Cog4 Conserved oligomeric Golgi complex subunit 4 in Rattus norvegicus

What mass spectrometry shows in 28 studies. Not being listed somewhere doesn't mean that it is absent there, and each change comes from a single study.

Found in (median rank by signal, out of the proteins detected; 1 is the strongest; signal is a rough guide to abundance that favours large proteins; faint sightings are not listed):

  spermatocytes [#650 of 4300 (1 study)]
  spermatids [#740 of 4200 (1 study)]
  Sertoli cells [#900 of 4400 (1 study)]
  prostate [#1100 of 3900 (1 study)]
  neurointermediate lobe of pituitary [#2200 of 7400 (2 studies, 2000 to 2500)]
  primitive heart tube [#2600 of 7100 (1 study)]
  R28 cells [#2000 of 4200 (1 study)]
  cultured neuronal cells [#2700 of 6300 (1 study)]
  NR8383 cells [#2700 of 6000 (1 study)]
  heart primordium [#3000 of 7200 (1 study)]
  testis [#2600 of 5600 (1 study)]
  heart [#2900 of 6500 (2 studies, 2500 to 3200)]
  heart left ventricle [#2100 of 3400 (1 study)]
  kidney tubules [#2900 of 5900 (1 study)]
  glomerulus [#3100 of 6200 (1 study)]
  liver [#2300 of 3500 (3 studies, 440 to 4000)]
  bone marrow mesenchymal stromal cells [#3400 of 7300 (1 study)]
  left atrium [#3000 of 5600 (1 study)]
  PC12 cells [#2400 of 3600 (1 study)]
  right atrium [#3100 of 5700 (1 study)]
  lung [#3600 of 7600 (2 studies, 3300 to 3800)]
  kidney [#3600 of 7600 (2 studies, 3400 to 3800)]
  hippocampus [#3800 of 8000 (3 studies, 3600 to 4700)]
  cardiomyocytes [#3100 of 5500 (1 study)]
  spinal cord [#3700 of 7100 (1 study)]
  right ventricle [#3400 of 5300 (1 study)]
  left ventricle [#3400 of 5400 (1 study)]
  INS-1E cells [#4700 of 10000 (1 study)]
  frontal cortex [#3900 of 6700 (1 study)]

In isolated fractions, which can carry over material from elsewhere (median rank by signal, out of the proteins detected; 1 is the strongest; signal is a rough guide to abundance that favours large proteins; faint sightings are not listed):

  L6 myoblasts, membranes [#1500 of 6200 (1 study)]

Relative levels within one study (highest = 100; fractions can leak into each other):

  fractions of INS-1E cells: cytoplasm 100, whole 57, membranes 47, nucleus 12

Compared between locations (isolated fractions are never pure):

  membrane fraction vs total lysate — Rattus norvegicus INS-1E cells — 1.5× lower (n=3)
  nucleus vs total lysate — Rattus norvegicus INS-1E cells — 4.7× lower (n=3)
  left atrium vs left ventricle — heart tissue of rats — 1.6× higher (n=3)
  testis vs kidney — Rattus norvegicus — 2.3× higher (n=4)